**eif3ja, Eukaryotic translation initiation factor 3 subunit J-A, Danio rerio**

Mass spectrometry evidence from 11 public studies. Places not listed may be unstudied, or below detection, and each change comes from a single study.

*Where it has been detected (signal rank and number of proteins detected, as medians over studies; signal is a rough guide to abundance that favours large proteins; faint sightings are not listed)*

  retina — #430 of 1300 (1 study)
  brain — #410 of 800 (1 study)
  liver — #1400 of 5200 (1 study)
  PAC2 cells — #1600 of 6400 (1 study)
  larval trunk — #1700 of 5700 (1 study)
  embryo — #1800 of 5700 (2 studies, 990 to 2700)
  ventricle — #1900 of 5000 (1 study)
  atrium — #2000 of 5300 (1 study)
  eye — #1700 of 2700 (1 study)
  larva — #2600 of 6000 (1 study)
  sperm — #3000 of 4700 (1 study)